# 2-Hydroxycinnamic acid

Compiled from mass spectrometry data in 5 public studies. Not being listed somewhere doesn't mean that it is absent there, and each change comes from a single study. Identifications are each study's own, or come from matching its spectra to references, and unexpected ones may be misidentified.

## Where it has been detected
- blood serum (Homo sapiens): 1 study
- urine (Homo sapiens): 1 study
- cecal contents (Mus musculus): 1 study
- cecal contents (Mus musculus with Eggerthella lenta): 1 study
- large intestine contents (Mus musculus): 1 study
- large intestine contents (Mus musculus with Eggerthella lenta): 1 study
- small intestine contents (Mus musculus): 1 study
- small intestine contents (Mus musculus with Eggerthella lenta): 1 study
- embryonic liver (Mus musculus): 1 study
- embryonic cerebrospinal fluid (Mus musculus): 1 study
- blood serum (Mus musculus): 1 study
- leaf (Sisymbrium officinale): 1 study